DG 12:0_16:0

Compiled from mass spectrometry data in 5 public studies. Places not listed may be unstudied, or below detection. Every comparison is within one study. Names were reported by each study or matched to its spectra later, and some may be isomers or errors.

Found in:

  blood serum (Homo sapiens) [1 study]
  blood plasma (Homo sapiens) [1 study]
  stool (Homo sapiens) [1 study]
  adrenal gland (Mus musculus) [1 study]
  brown adipose tissue (Mus musculus) [1 study]
  kidney (Mus musculus) [1 study]
  small intestine (Mus musculus) [1 study]
  white adipose tissue (Mus musculus) [1 study]
  white adipose tissue (Myotis lucifugus) [1 study]